## PS 18:1_20:3

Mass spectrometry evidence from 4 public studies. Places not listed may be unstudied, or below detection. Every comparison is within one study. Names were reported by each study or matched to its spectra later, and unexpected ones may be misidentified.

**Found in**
* tongue (Homo sapiens) | 1 study
* U2OS cells (Homo sapiens) | 1 study
* PANC-1 cells (Homo sapiens) | 1 study
* basal ganglia (Mus musculus) | 1 study
* cerebellum (Mus musculus) | 1 study
* cerebral cortex (Mus musculus) | 1 study
* hippocampus (Mus musculus) | 1 study
* hypothalamus (Mus musculus) | 1 study
* medulla (Mus musculus) | 1 study
* midbrain (Mus musculus) | 1 study
* olfactory bulb (Mus musculus) | 1 study
* pons (Mus musculus) | 1 study
* thalamus (Mus musculus) | 1 study